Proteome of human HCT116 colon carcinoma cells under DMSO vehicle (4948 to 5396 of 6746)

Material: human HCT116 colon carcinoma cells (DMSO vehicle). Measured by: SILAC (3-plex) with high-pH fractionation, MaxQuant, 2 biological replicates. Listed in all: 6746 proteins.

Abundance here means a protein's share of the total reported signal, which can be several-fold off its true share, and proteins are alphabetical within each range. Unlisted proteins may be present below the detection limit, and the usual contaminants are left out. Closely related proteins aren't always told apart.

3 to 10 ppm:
* ACP2, Lysosomal acid phosphatase
* AHR, Aryl hydrocarbon receptor
* AIRIM, AFG2 interacting ribosome maturation factor
* ALG6, Dolichyl pyrophosphate Man9GlcNAc2 alpha-1,3-glucosyltransferase
* ALG9, Alpha-1,2-mannosyltransferase ALG9
* ALKBH4, Alpha-ketoglutarate-dependent dioxygenase alkB homolog 4
* ANKRD54, Ankyrin repeat domain-containing protein 54
* AP4B1, AP-4 complex subunit beta-1
* ARAF, Serine/threonine-protein kinase A-Raf
* ARFGEF1, Brefeldin A-inhibited guanine nucleotide-exchange protein 1
* ARHGAP4, Rho GTPase-activating protein 4
* ATRAID, All-trans retinoic acid-induced differentiation factor
* B4GALT1, Beta-1,4-galactosyltransferase 1
* BAP1, Ubiquitin carboxyl-terminal hydrolase BAP1
* BCL2L12, Bcl-2-like protein 12
* BLOC1S1, Biogenesis of lysosome-related organelles complex 1 subunit 1
* BMP2K, BMP-2-inducible protein kinase
* BPHL, Serine hydrolase BPHL
* BRD9, Bromodomain-containing protein 9
* BRK1, Protein BRICK1
* BRWD1, Bromodomain and WD repeat-containing protein 1
* BSPRY, B box and SPRY domain-containing protein
* C16orf58, RUS1 family protein C16orf58
* C17orf62, Essential for reactive oxygen species protein
* C18orf8, Regulator of MON1-CCZ1
* C1orf131, 40S small subunit processome assembly factor 1
* C1orf198, Uncharacterized protein C1orf198
* C1orf50, Uncharacterized protein C1orf50
* C2CD2, C2 domain-containing protein 2
* C2orf76, UPF0538 protein C2orf76
* C7orf50, Cholesin
* CC2D1B, Coiled-coil and C2 domain-containing protein 1B
* CCNB2, G2/mitotic-specific cyclin-B2
* CCNB2V, Cyclin B2
* CCNDBP1, Cyclin-D1-binding protein 1
* CD59
* CDAN1, Codanin-1
* CDC26, Anaphase-promoting complex subunit CDC26
* CDC45, Cell division control protein 45 homolog
* CDIPT, CDP-diacylglycerol--inositol 3-phosphatidyltransferase
* CDK8, Cyclin-dependent kinase 8
* CEBPB, CCAAT/enhancer-binding protein beta
* CENPC, Centromere protein C
* CEP78, Centrosomal protein of 78 kDa
* CHCHD4, Mitochondrial intermembrane space import and assembly protein 40
* CIB1, Calcium and integrin-binding protein 1
* CIBAR1, CBY1 interacting BAR domain containing 1
* CIT, Citron Rho-interacting kinase
* CLASRP, CLK4-associating serine/arginine rich protein
* CLCN3, H(+)/Cl(-) exchange transporter 3
* CLDN3, Claudin-3
* CLYBL, Citramalyl-CoA lyase, mitochondrial
* CMC2, COX assembly mitochondrial protein 2 homolog
* COA6, Cytochrome c oxidase assembly factor 6 homolog
* COA6
* COL6A3, Collagen type VI alpha 3 chain
* COQ8B, Atypical kinase COQ8B, mitochondrial
* CPNE2, Copine-2
* CPPED1, Serine/threonine-protein phosphatase CPPED1
* CSNK1G2, Casein kinase I isoform gamma-2
* CTSL, Procathepsin L
* CUEDC2, CUE domain-containing protein 2
* CXXC1, CXXC finger 1 (PHD domain), isoform CRA
* CYP2S1, Cytochrome P450 2S1
* DAGLB, Diacylglycerol lipase-beta
* DCAF6, DDB1- and CUL4-associated factor 6
* DCAKD, Dephospho-CoA kinase domain-containing protein
* DDR1, Epithelial discoidin domain-containing receptor 1
* DDX11L8, Putative ATP-dependent DNA helicase DDX11-like protein 8
* DGAT1, Diacylglycerol O-acyltransferase 1
* DGUOK, Deoxyguanosine kinase, mitochondrial
* DHX35, Probable ATP-dependent RNA helicase DHX35
* DMAC2, Distal membrane-arm assembly complex protein 2
* DNAAF10, Dynein axonemal assembly factor 10
* DNASE2, Deoxyribonuclease-2-alpha
* DNTTIP1, Deoxynucleotidyltransferase terminal-interacting protein 1
* DPEP1, Dipeptidase 1
* DPM3, Dolichol-phosphate mannosyltransferase subunit 3
* DTNBP1, Dysbindin
* DYRK1A, Dual specificity tyrosine-phosphorylation-regulated kinase 1A
* EFR3A, Protein EFR3 homolog A
* Em:AP000351.3, Em:AP000351.3 protein
* EML3, Echinoderm microtubule associated protein like 3, isoform CRA
* EMSY, BRCA2-interacting transcriptional repressor EMSY
* EPHX2, Bifunctional epoxide hydrolase 2
* ERBB2, Receptor protein-tyrosine kinase
* FAM111B, Serine protease FAM111B
* FAM195B, Mapk-regulated corepressor-interacting protein 1
* FAM241B, Protein FAM241B
* FAM83F, Protein FAM83F
* FAS, Tumor necrosis factor receptor superfamily member 6
* FHL3, Four and a half LIM domains protein 3
* FNDC3B, Fibronectin type III domain-containing protein 3B
* FOXO3, Forkhead box protein O3
* FRAS1, Extracellular matrix organizing protein FRAS1
* FTL, Ferritin light chain
* FZD6, Frizzled-6
* GEMIN8, Gem-associated protein 8
* GFER, FAD-linked sulfhydryl oxidase ALR
* GLB1L2, Beta-galactosidase-1-like protein 2
* GLCE, D-glucuronyl C5-epimerase
* GNB1L, Guanine nucleotide-binding protein subunit beta-like protein 1
* GNG5, Guanine nucleotide-binding protein G(I)/G(S)/G(O) subunit gamma-5
* GOLM2, Protein GOLM2
* GPC4, Glypican-4
* GRB7, Growth factor receptor-bound protein 7
* GSTCD, Glutathione S-transferase C-terminal domain-containing protein
* GSTT2B, glutathione transferase
* HAUS2, HAUS augmin-like complex subunit 2
* HDAC3, Histone deacetylase 3
* HECTD3, E3 ubiquitin-protein ligase HECTD3
* HJURP, Holliday junction recognition protein
* HMG20A, High mobility group protein 20A
* IMPACT, Protein IMPACT
* INPP5K, Inositol polyphosphate 5-phosphatase K
* IQSEC1, IQ motif and SEC7 domain-containing protein 1
* KANSL3, KAT8 regulatory NSL complex subunit 3
* KCTD9, BTB/POZ domain-containing protein KCTD9
* KDM1B, Lysine-specific histone demethylase 2
* KDM3A, Lysine-specific demethylase 3A
* KDM3A
* KDSR, 3-ketodihydrosphingosine reductase
* KIAA0930, Uncharacterized protein KIAA0930
* LAMB1, Laminin subunit beta-1
* LARP1B, La-related protein 1B
* LIAS, Lipoyl synthase, mitochondrial
* LMF2, Lipase maturation factor 2
* LPGAT1, Acyl-CoA:lysophosphatidylglycerol acyltransferase 1
* LRP2, Low-density lipoprotein receptor-related protein 2
* MADD, MAP kinase-activating death domain protein
* MAN1B1, Endoplasmic reticulum mannosyl-oligosaccharide 1,2-alpha-mannosidase
* MAOA, Amine oxidase [flavin-containing] A
* MARVELD3, MARVEL domain-containing protein 3
* MCCC1, Methylcrotonoyl-CoA carboxylase subunit alpha, mitochondrial
* MCRIP2, MAPK regulated corepressor interacting protein 2
* MCRS1, Microspherule protein 1
* MEA1, Male-enhanced antigen 1
* MECR, Enoyl-[acyl-carrier-protein] reductase, mitochondrial
* MED13L, Mediator of RNA polymerase II transcription subunit 13-like
* MED22, Mediator of RNA polymerase II transcription subunit 22
* MED25, Mediator of RNA polymerase II transcription subunit 25
* MGAT1, Alpha-1,3-mannosyl-glycoprotein 2-beta-N-acetylglucosaminyltransferase
* MGRN1, E3 ubiquitin-protein ligase MGRN1
* MIB1, E3 ubiquitin-protein ligase MIB1
* MICAL3, [F-actin]-monooxygenase MICAL3
* MICU1
* MICU1, Calcium uptake protein 1, mitochondrial
* MIDEAS, Mitotic deacetylase-associated SANT domain protein
* MINDY3, Ubiquitin carboxyl-terminal hydrolase MINDY-3
* MIOS, GATOR2 complex protein MIOS
* MMACHC, Cyanocobalamin reductase / alkylcobalamin dealkylase
* MMADHC, Cobalamin trafficking protein CblD
* MOB2, MOB kinase activator 2
* MOCS2, Molybdopterin synthase catalytic subunit
* MPC2, Mitochondrial pyruvate carrier 2
* MPLKIP, M-phase-specific PLK1-interacting protein
* MRE11A, Double-strand break repair protein MRE11A
* MRS2, Magnesium transporter MRS2 homolog, mitochondrial
* MSL1, Male-specific lethal 1 homolog
* MST1R, Macrophage-stimulating protein receptor
* MT-ATP8, ATP synthase F(0) complex subunit 8
* MTFMT, Methionyl-tRNA formyltransferase, mitochondrial
* MTMR2, Myotubularin-related protein 2
* MTMR6, Phosphatidylinositol-3,5-bisphosphate 3-phosphatase MTMR6
* MTNAP1, Mitochondrial nucleoid-associated protein 1
* MYD88
* MYH2, Myosin-2
* MYORG, Myogenesis-regulating glycosidase
* NAT1, Arylamine N-acetyltransferase 1
* NCOA3, Nuclear receptor coactivator 3
* NFAT5, Nuclear factor of activated T-cells 5
* NFRKB, Nuclear factor related to kappa-B-binding protein
* NOPCHAP1, NOP protein chaperone 1
* NRBF2, Nuclear receptor-binding factor 2
* NSL1, Kinetochore-associated protein NSL1 homolog
* NUS1, Dehydrodolichyl diphosphate synthase complex subunit NUS1
* ORMDL1, ORM1-like protein 1
* ORMDL2, ORM1-like protein 2
* OSBPL2, Oxysterol-binding protein-related protein 2
* OTUD7B, OTU domain-containing protein 7B
* PAAT, ATPase PAAT
* PANX1, Pannexin-1
* PARL, Rhomboid-like protein
* PARP14, Protein mono-ADP-ribosyltransferase PARP14
* PDF, Peptide deformylase, mitochondrial
* PDSS2, All trans-polyprenyl-diphosphate synthase PDSS2
* PFKFB3, 6-phosphofructo-2-kinase/fructose-2,6-bisphosphatase 3
* PGM2L1, Glucose 1,6-bisphosphate synthase
* PHF10, PHD finger protein 10
* PI4KB, Phosphatidylinositol 4-kinase beta
* PIAS1, E3 SUMO-protein ligase PIAS1
* PIP4P1, Type 1 phosphatidylinositol 4,5-bisphosphate 4-phosphatase
* PKP4, Plakophilin-4
* PLEKHA1, Pleckstrin homology domain-containing family A member 1
* PLEKHA5, Pleckstrin homology domain-containing family A member 5
* PLEKHG3, Pleckstrin homology domain-containing family G member 3
* PLPP2, Phospholipid phosphatase 2
* PNPLA2, Patatin-like phospholipase domain-containing protein 2
* POFUT2, GDP-fucose protein O-fucosyltransferase 2
* PPM1D, Protein phosphatase 1D
* PPP1R21, Protein phosphatase 1 regulatory subunit 21
* PPP6R2, Serine/threonine-protein phosphatase 6 regulatory subunit 2
* PRKCA, Protein kinase C alpha type
* PRKCZ, Protein kinase C zeta type
* PRR11, Proline-rich protein 11
* PTPRG, Receptor-type tyrosine-protein phosphatase gamma
* PXDN, Peroxidasin homolog
* PXK, PX domain-containing protein kinase-like protein
* PYCR3, Pyrroline-5-carboxylate reductase 3
* R3HCC1, R3H and coiled-coil domain-containing protein 1
* R3HDM1, R3H domain-containing protein 1
* RAB43, Ras-related protein Rab-43
* RAB8B, Ras-related protein Rab-8B
* RABGEF1, Rab5 GDP/GTP exchange factor
* RALGAPA1, Ral GTPase-activating protein subunit alpha-1
* RANGRF, Ran guanine nucleotide release factor
* RBM4B, RNA-binding protein 4B
* RC3H1, Roquin-1
* RDH10, Retinol dehydrogenase 10
* RHBDD1, Rhomboid-related protein 4
* RHBDF2, Inactive rhomboid protein 2
* RMND1, Required for meiotic nuclear division protein 1 homolog
* RNF10, E3 ubiquitin-protein ligase RNF10
* RNF126, E3 ubiquitin-protein ligase RNF126
* RNF14, E3 ubiquitin-protein ligase RNF14
* RNF141, RING finger protein 141
* RNF181, E3 ubiquitin-protein ligase RNF181
* RREB1, Ras-responsive element-binding protein 1
* RTN4IP1, NAD(P)H oxidoreductase RTN4IP1, mitochondrial
* SASS6, Spindle assembly abnormal protein 6 homolog
* SCAMP4, Secretory carrier-associated membrane protein 4
* SEC11C, Signal peptidase complex catalytic subunit SEC11
* SGF29, SAGA-associated factor 29
* SGSH, N-sulphoglucosamine sulphohydrolase
* SINHCAF, SIN3-HDAC complex-associated factor
* SKA1, SKA complex subunit 1
* SKI, Ski oncogene
* SKP2, S-phase kinase-associated protein 2
* SLC12A6, Solute carrier family 12 member 6
* SLC17A5, Sialin
* SLC25A20, Mitochondrial carnitine/acylcarnitine carrier protein
* SLC25A51, Mitochondrial nicotinamide adenine dinucleotide transporter SLC25A51
* SLC30A1, Proton-coupled zinc antiporter SLC30A1
* SLC30A9, Proton-coupled zinc antiporter SLC30A9, mitochondrial
* SLC39A11, Zinc transporter ZIP11
* SLC6A6, Sodium- and chloride-dependent taurine transporter
* SLFN5, Schlafen family member 5
* SMG6, Telomerase-binding protein EST1A
* SMG7, Nonsense-mediated mRNA decay factor SMG7
* SNCG, Gamma-synuclein
* SNUPN, Snurportin-1
* SNX18, Sorting nexin-18
* SORL1, Sortilin-related receptor
* SPAST, Spastin
* SRSF8, Serine/arginine-rich splicing factor 8
* SSH3, Protein phosphatase Slingshot homolog 3
* STAT2, Signal transducer and activator of transcription 2
* STBD1, Starch-binding domain-containing protein 1
* STK11IP, Serine/threonine-protein kinase 11-interacting protein
* STK25, Serine/threonine-protein kinase 25
* SUMF1, Formylglycine-generating enzyme
* SUPT7L, STAGA complex 65 subunit gamma
* SYNJ2, Synaptojanin-2
* SYVN1, E3 ubiquitin-protein ligase synoviolin
* TACSTD2, Tumor-associated calcium signal transducer 2
* TAF9B, Transcription initiation factor TFIID subunit 9B
* TARBP2, RISC-loading complex subunit TARBP2
* TBC1D17, TBC1 domain family member 17
* TBL1X, F-box-like/WD repeat-containing protein TBL1X
* TEX2, Testis-expressed protein 2
* TEX30, Testis-expressed protein 30
* TGIF1, Homeobox protein TGIF1
* TIPIN, TIMELESS-interacting protein
* TLE3
* TMEM126B, Complex I assembly factor TMEM126B, mitochondrial
* TMEM132A, Transmembrane protein 132A
* TMEM199, Transmembrane protein 199
* TMEM205, Transmembrane protein 205
* TMEM41A, Transmembrane protein 41A
* TMEM63B, Mechanosensitive cation channel TMEM63B
* TOR4A, Torsin-4A
* TRAFD1, TRAF-type zinc finger domain-containing protein 1
* TRAPPC11, Trafficking protein particle complex subunit 11
* TRAPPC13, Trafficking protein particle complex subunit 13
* TRAPPC2L, Trafficking protein particle complex subunit 2-like protein
* TRAPPC9, Trafficking protein particle complex subunit 9
* TRIB1, Tribbles homolog 1
* TRIM27, Zinc finger protein RFP
* TRIM56, E3 ubiquitin-protein ligase TRIM56
* TRIM65, E3 ubiquitin-protein ligase TRIM65
* TRPM6, Transient receptor potential cation channel subfamily M member 6
* TSC22D4, TSC22 domain family protein 4
* TSEN2, tRNA-splicing endonuclease subunit Sen2
* TTC19, Tetratricopeptide repeat protein 19, mitochondrial
* TTF1, Transcription termination factor 1
* TVP23B, Golgi apparatus membrane protein TVP23 homolog
* TXNRD2
* UQCC3, Ubiquinol-cytochrome-c reductase complex assembly factor 3
* UQCC4, Ubiquinol-cytochrome c reductase complex assembly factor 4
* USP32, Ubiquitin carboxyl-terminal hydrolase 32
* USP54, Ubiquitin carboxyl-terminal hydrolase 54
* VMA22, Vacuolar ATPase assembly protein VMA22
* WASF1, Actin-binding protein WASF1
* WDCP, WD repeat and coiled-coil-containing protein
* WDR73, Integrator complex assembly factor WDR73
* WDR76, WD repeat-containing protein 76
* WDR81, WD repeat-containing protein 81
* WRAP73, WD repeat-containing protein WRAP73
* XRCC3, DNA repair protein XRCC3
* YIF1A, Protein YIF1A
* ZBTB10, Zinc finger and BTB domain-containing protein 10
* ZBTB8OS, Protein archease
* ZCCHC3, Zinc finger CCHC domain-containing protein 3
* ZFAND6, AN1-type zinc finger protein 6
* ZFC3H1, Zinc finger C3H1 domain-containing protein
* ZFP36L2, mRNA decay activator protein ZFP36L2
* ZNF316, Zinc finger protein 316
* ZNF324B, Zinc finger protein 324B
* ZNF451, E3 SUMO-protein ligase ZNF451
* ZNF462, Zinc finger protein 462
* ZNF768, Zinc finger protein 768

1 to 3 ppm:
* AACS, Acetoacetyl-CoA synthetase
* ACD, Adrenocortical dysplasia protein homolog
* ACOX3, Peroxisomal acyl-coenzyme A oxidase 3
* AKT2, RAC-beta serine/threonine-protein kinase
* ALDH5A1, Succinate-semialdehyde dehydrogenase, mitochondrial
* AMDHD2, N-acetylglucosamine-6-phosphate deacetylase
* ARNT, Aryl hydrocarbon receptor nuclear translocator
* BBX, HMG box transcription factor BBX
* BLOC1S4, Biogenesis of lysosome-related organelles complex 1 subunit 4
* BLOC1S5, Biogenesis of lysosome-related organelles complex 1 subunit 5
* BLTP3B, Bridge-like lipid transfer protein family member 3B
* BNIP2, BCL2/adenovirus E1B 19 kDa protein-interacting protein 2
* BORCS5, Loss of heterozygosity, 12, chromosomal region 1, isoform CRA
* BRIP1, Fanconi anemia group J protein
* C19orf47, Uncharacterized protein C19orf47
* C1orf109, AFG2 interacting ribosome maturation factor
* CARS
* CCDC43, Coiled-coil domain-containing protein 43
* CDCA7, Cell division cycle-associated protein 7
* CENPU, Centromere protein U
* CEP290, Centrosomal protein 290
* CEP97, Centrosomal protein of 97 kDa
* CHD3, Chromodomain-helicase-DNA-binding protein 3
* CHLSN, Cholesin
* CLN5, Bis(monoacylglycero)phosphate synthase CLN5
* COA4, Cytochrome c oxidase assembly factor 4 homolog, mitochondrial
* COX11, Cytochrome c oxidase assembly protein COX11, mitochondrial
* CST3, Cystatin-C
* CTDSP1, Carboxy-terminal domain RNA polymerase II polypeptide A small phosphatase 1
* CYB5R4, Cytochrome b5 reductase 4
* DENND4C, DENN domain-containing protein 4C
* DOCK9, Dedicator of cytokinesis protein 9
* DSCR3, Down syndrome critical region protein 3
* DTNB, Dystrobrevin beta
* EFNB2, Ephrin-B2
* ELP5, Elongator complex protein 5
* EXOC6, Exocyst complex component 6
* FAM92A1, Protein FAM92A1
* FANCG, Fanconi anemia group G protein
* FCHO2, F-BAR domain only protein 2
* FER, Tyrosine-protein kinase Fer
* FLJ13984, Methyltransferase-like protein 8
* GHDC, GH3 domain-containing protein
* GLT8D1, Glycosyltransferase 8 domain-containing protein 1
* GM2A, Ganglioside GM2 activator
* GNPTG, N-acetylglucosamine-1-phosphotransferase subunit gamma
* HASPIN, Serine/threonine-protein kinase haspin
* HAUS7, HAUS augmin-like complex subunit 7
* hCG_2043426, HCG2043426, isoform CRA
* HERC1, Probable E3 ubiquitin-protein ligase HERC1
* HERC5, E3 ISG15--protein ligase HERC5
* HIGD1A
* HMG20B, SWI/SNF-related matrix-associated actin-dependent regulator of chromatin subfamily E member 1-related
* HOMER3, Homer protein homolog 3
* IFT74, Intraflagellar transport protein 74 homolog
* IRAK1, Interleukin-1 receptor-associated kinase 1
* ISOC2, Isochorismatase domain-containing protein 2
* ITM2C, Integral membrane protein 2C
* KCTD14, BTB/POZ domain-containing protein KCTD14
* KIF18A, Kinesin-like protein KIF18A
* KLHL11, Kelch-like protein 11
* L3MBTL2, Lethal(3)malignant brain tumor-like protein 2
* LDB1, LIM domain-binding protein 1
* LPCAT2, Lysophosphatidylcholine acyltransferase 2
* MED9, Mediator of RNA polymerase II transcription subunit 9
* MIEN1, Migration and invasion enhancer 1
* MIS12, Protein MIS12 homolog
* MNX1, Motor neuron and pancreas homeobox protein 1
* MYD88, Myeloid differentiation primary response protein MyD88
* NHEJ1, Non-homologous end-joining factor 1
* NOTCH1, Neurogenic locus notch homolog protein 1
* NRGN, Neurogranin
* NXT1, NTF2-related export protein 1
* PALM, Paralemmin-1
* PCIF1, mRNA (2'-O-methyladenosine-N(6)-)-methyltransferase
* PCSK9, Proprotein convertase subtilisin/kexin type 9
* Pe1Fe10, Tyrosine-protein kinase
* PIK3CB, Phosphatidylinositol 4,5-bisphosphate 3-kinase catalytic subunit beta isoform
* PIPSL, Putative PIP5K1A and PSMD4-like protein
* PPP1R12C, Protein phosphatase 1 regulatory subunit 12C
* PRKAR2B, cAMP-dependent protein kinase type II-beta regulatory subunit
* PRMT7, Protein arginine N-methyltransferase 7
* PWWP2A, PWWP domain-containing protein 2A
* RBBP9, Serine hydrolase RBBP9
* RIOK3, Serine/threonine-protein kinase RIO3
* RMC1, Regulator of MON1-CCZ1
* RNF25, E3 ubiquitin-protein ligase RNF25
* RXRB, Retinoic acid receptor RXR-beta
* SCML2, Sex comb on midleg-like protein 2
* SENP8, Sentrin-specific protease 8
* SHKBP1, SH3KBP1-binding protein 1
* SIN3B, Paired amphipathic helix protein Sin3b
* SIPA1L2, Signal-induced proliferation-associated 1-like protein 2
* SIPA1L3, Signal-induced proliferation-associated 1-like protein 3
* SLC20A1, Sodium-dependent phosphate transporter 1
* SMAGP, Small cell adhesion glycoprotein
* SMAP2, Stromal membrane-associated protein 2
* SMARCAL1, SWI/SNF-related matrix-associated actin-dependent regulator of chromatin subfamily A-like protein 1
* SPDL1, Protein Spindly
* SPECC1, Cytospin-B
* SRF, Serum response factor
* STMN3, Stathmin-3
* TAF3, Transcription initiation factor TFIID subunit 3
* TANGO6, Transport and Golgi organization protein 6 homolog
* TDRD3, Tudor domain-containing protein 3
* TGM2, Protein-glutamine gamma-glutamyltransferase 2
* THAP11, THAP domain-containing protein 11
* THAP4, Peroxynitrite isomerase THAP4
* TIAM1, Rho guanine nucleotide exchange factor TIAM1
* TMED3, Transmembrane emp24 domain-containing protein 3
* TNFRSF10B, Tumor necrosis factor receptor superfamily member 10B
* TNIP2, TNFAIP3 interacting protein 2
* TSPAN14, Tetraspanin
* TTC17, Tetratricopeptide repeat protein 17
* TUBGCP6, Gamma-tubulin complex component 6
* TUFT1, Tuftelin
* TXNRD2, Thioredoxin reductase 2, mitochondrial
* UBE2J1, Ubiquitin-conjugating enzyme E2 J1
* UBXN8, UBX domain-containing protein 8
* USF1, Upstream stimulatory factor 1
* VMA21, Vacuolar ATPase assembly integral membrane protein VMA21
* WDR83, WD repeat domain-containing protein 83
* ZBTB11, Zinc finger and BTB domain-containing protein 11
* ZBTB20, Zinc finger and BTB domain-containing protein 20
* ZDHHC20, Palmitoyltransferase
* ZMYM1, Zinc finger MYM-type protein 1
* ZNF346, Zinc finger protein 346
* ZNF609, Zinc finger protein 609